Pleurotus ostreatus PLEOSDRAFT_1025128 Ribosomal_L23eN domain-containing protein

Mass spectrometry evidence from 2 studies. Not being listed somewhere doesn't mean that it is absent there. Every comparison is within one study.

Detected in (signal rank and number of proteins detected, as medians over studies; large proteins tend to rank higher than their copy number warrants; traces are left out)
  cultured cells	#22 of 3500 (2 studies, 13 to 32)

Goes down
  Pleurotus ostreatus mycelium grown in submerged culture; xylose only vs glucose only as carbon source: 1.6x (n=2)
  Pleurotus ostreatus mycelium grown in submerged culture; 30% glucose/70% xylose vs glucose only as carbon source: 1.8x (n=2)